LOC_Os12g10560 (AP complex subunit sigma) in Oryza sativa

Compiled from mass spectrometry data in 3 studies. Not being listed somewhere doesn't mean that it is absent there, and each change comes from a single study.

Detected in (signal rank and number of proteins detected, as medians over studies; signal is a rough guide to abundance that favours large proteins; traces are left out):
leaf: rank 1600 of 4500 (2 studies, 1600 to 1700)
leaf (Oryza sativa with Magnaporthe oryzae): rank 1400 of 2300 (1 study)
shoot: rank 2600 of 4300 (1 study)
shoot (Oryza sativa with Rhizoctonia solani): rank 2600 of 4300 (1 study)